# Akkermansia muciniphila Amuc_1220 (Alpha-N-acetylglucosaminidase)

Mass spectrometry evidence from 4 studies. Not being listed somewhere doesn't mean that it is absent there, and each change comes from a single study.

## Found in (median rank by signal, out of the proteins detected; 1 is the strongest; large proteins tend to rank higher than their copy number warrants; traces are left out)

cultured cells — #330 of 1100 (2 studies, 170 to 490)
feces (Mus musculus with Bacteroides caecimuris with Akkermansia muciniphila) — #2400 of 3900 (1 study)

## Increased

added Akkermansia muciniphila vs Bacteroides caecimuris alone, in control mice — feces of gnotobiotic mice colonized with Bacteroides caecimuris — quantified only in wild type, +Akkermansia (n=6)

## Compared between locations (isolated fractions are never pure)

extracellular vesicles vs EV-free supernatant — secreted fractions of Akkermansia muciniphila culture medium — 6.3-fold lower (n=3)